# Oryza sativa LOC_Os10g37340 (Cys/Met metabolism PLP-dependent enzyme family protein, expressed)

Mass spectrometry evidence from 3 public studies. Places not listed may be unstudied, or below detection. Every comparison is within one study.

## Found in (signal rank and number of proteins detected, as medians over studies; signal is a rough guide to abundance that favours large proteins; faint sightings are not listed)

• leaf (Oryza sativa with Magnaporthe oryzae)	no. 900 of 2300 (1 study)
• shoot (Oryza sativa with Rhizoctonia solani)	no. 1700 of 4300 (1 study)
• leaf	no. 2200 of 4600 (2 studies, 1700 to 2700)
• shoot	no. 2800 of 4300 (1 study)